Protein FAM13A (FAM13A), Homo sapiens

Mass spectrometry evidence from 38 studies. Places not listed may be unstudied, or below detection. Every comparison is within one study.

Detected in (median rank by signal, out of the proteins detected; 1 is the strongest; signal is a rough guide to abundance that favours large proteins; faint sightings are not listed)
iPSC-derived retinal pigment epithelium: no. 1000 of 7600 (1 study)
blastocyst: no. 1500 of 5800 (1 study)
A-498 cells: no. 2400 of 7400 (1 study)
intestinal organoid monolayers (Homo sapiens with microbial community): no. 2900 of 6300 (1 study)
prefrontal cortex: no. 3400 of 8500 (1 study)
cancer cell lines: no. 3300 of 7300 (1 study)
Huh7 cells: no. 3900 of 8900 (2 studies, 3400 to 4500)
SH-SY5Y cells: no. 4400 of 8400 (2 studies, 2800 to 6100)
Caco-2 cells: no. 3600 of 5200 (1 study)
NCI-H660 cells: no. 5300 of 9500 (1 study)
retinal pigment epithelium: no. 4800 of 7100 (1 study)
KCNR cells: no. 5500 of 8700 (1 study)
colon organoids: no. 5100 of 7500 (1 study)
MAST109 cells: no. 5600 of 8700 (1 study)
D283 Med cells: no. 5900 of 9600 (1 study)

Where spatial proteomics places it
cytosol, including cytoskeleton: HCC827 cells
cytoplasm: liver

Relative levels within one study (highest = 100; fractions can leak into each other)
HCC70 cells 100, HCC1187 cells 85, SK-BR-3 cells 79, HCC1954 cells 53, down to MCF7 cells 26
SUM185PE cells 100, HCC1937 cells 78, HCC1599 cells 33, MDA-MB-468 cells 29, down to MDA-MB-453 cells 19

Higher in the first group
differentiated epithelial cells of human colon organoids grown in vitro vs stem cells of human colon organoids grown in vitro | differentiated cells vs stem cells | 1.9-fold (n=3)
human HEK293T cells | MG132 vs DMSO in complete medium | 1.9-fold (n=4)
human HT-1080 fibrosarcoma cells | elesclomol with CuCl2 vs vehicle (DMSO) | 1.4-fold (n=3)
H9 human embryonic stem cells differentiating into induced neurons by NGN2 induction | day 1 vs day 0 of neuronal differentiation | 2.3-fold (n=2)
H9 human embryonic stem cells differentiating into induced neurons by NGN2 induction | day 2 vs day 0 of neuronal differentiation | 2.3-fold (n=2)
H9 human embryonic stem cells differentiating into induced neurons by NGN2 induction | day 4 vs day 0 of neuronal differentiation | 2.2-fold (n=2)
H9 human embryonic stem cells differentiating into induced neurons by NGN2 induction | day 6 vs day 0 of neuronal differentiation | 1.8-fold (n=2); this study has 3 more such comparisons
human iPSC-derived cells carrying doxycycline-inducible NGN2, cultured feeder-free | day 7 of neuronal induction vs undifferentiated iPSCs | quantified only in Day 7 neurons (n=3)
human KOLF2.1J iPSCs differentiated into neurons in culture | day 3 of neuronal differentiation vs undifferentiated iPSCs | 2.1-fold (n=5)
human KOLF2.1J iPSCs differentiated into neurons in culture | day 7 of neuronal differentiation vs undifferentiated iPSCs | 2.5-fold (n=5)
human Ff-I01 iPSCs differentiated into hepatocyte-like cells in 2D culture | day 11 of differentiation vs day 0 iPSCs | 2-fold (n=3)
human Ff-I01 iPSCs differentiated into hepatocyte-like cells in 2D culture | day 13 of differentiation vs day 0 iPSCs | 1.8-fold (n=3)
human Ff-I01 iPSCs differentiated into hepatocyte-like cells in 2D culture | day 21 of differentiation vs day 0 iPSCs | 2.3-fold (n=3)
human jejunal enteroids derived from adult stem cells | basal-out suspension culture vs Matrigel culture, both in differentiation medium for 6 days | 10-fold (n=4)
human jejunal enteroids derived from adult stem cells | apical-out suspension culture vs Matrigel culture, both in differentiation medium for 6 days | 7.9-fold (n=4)
hSYN1::dTomato-positive cells FACS-sorted from telencephalic organoids grown from human H9 dual reporter stem cells | day 120 vs day 40 in hSYN1::dTomato+ neurons | 4.2-fold (n=3)
primary proximal tubular epithelial cells cultured from human kidney | hypoxia (1% O2, 24 h) vs normoxia (20% O2, 24 h) | 1.4-fold (n=3)
in vitro differentiated human SGBS adipocytes | 10 µM TBBPA vs DMSO (4 days) | 1.7-fold (n=4)
in vitro differentiated human SGBS adipocytes | 10 µM TCBPA vs DMSO (8 days) | 1.8-fold (n=4)

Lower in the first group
human A549-ACE2 cells | SARS-CoV-2 infection (24 h) vs uninfected | 1.5-fold (n=2)
human Huh7 hepatoma cells | MERS-CoV infection (24 h) vs mock | 1.5-fold (n=3)
human hiPSC-derived Ngn2-induced neurons vs human hiPSCs | Ngn2-induced neurons (18 days) vs hiPSCs | 4.2-fold (n=2)
human KM-12 colorectal cancer cells | 100 nM CG-428 (2 h) vs DMSO | 1.7-fold (n=3)
early-stage non-small cell lung cancer tumours | squamous cell carcinoma vs adenocarcinoma | 1.4-fold (n=32)
human NCI-H1944 lung adenocarcinoma cells | IFN-γ (48 h) vs no IFN-γ, both with negative control siRNA | 1.5-fold (n=3)
human induced pluripotent stem cell-derived retinal pigment epithelium monolayers | 12 h after enzymatic dissociation vs undissociated monolayer | 1.9-fold (n=3)
human induced pluripotent stem cell-derived retinal pigment epithelium monolayers | 48 h after enzymatic dissociation vs undissociated monolayer | 2.5-fold (n=3)

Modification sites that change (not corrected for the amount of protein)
S302 phosphorylation (O94988): human cardiac myocytes (HCM) in culture | 10% serum (10 min) vs untreated | 6.8-fold higher (n=4)
S617 phosphorylation (O94988): human ML-1 cells | 10% serum (10 min) vs untreated | 4.9-fold higher (n=4)
S856 phosphorylation (O94988): human MIA PaCa-2 pancreatic cancer cells | MRTX1257 (24 h) vs DMSO | 1.4-fold higher (n=4)
S858 phosphorylation (O94988): human BT-474 cells | 10% serum (10 min) vs untreated | 140-fold higher (n=4)
S858 phosphorylation (O94988): human ML-1 cells | 10% serum (10 min) vs untreated | 410-fold lower (n=4)
S859 phosphorylation (O94988): human cardiac myocytes (HCM) in culture | 10% serum (10 min) vs untreated | 1.6-fold lower (n=4)
Y656 phosphorylation (O94988): human BT-474 cells | 10% serum (10 min) vs untreated | 1.7-fold higher (n=4)
Y656 phosphorylation (O94988): human cardiac myocytes (HCM) in culture | 10% serum (10 min) vs untreated | 2.5-fold higher (n=4)
Y656 phosphorylation (O94988): human SH-SY5Y neuroblastoma cells, serum-starved for 4 h | 1Ins analog (10 nM, 15 min) vs unstimulated | quantified only in 1Ins analog (n=6)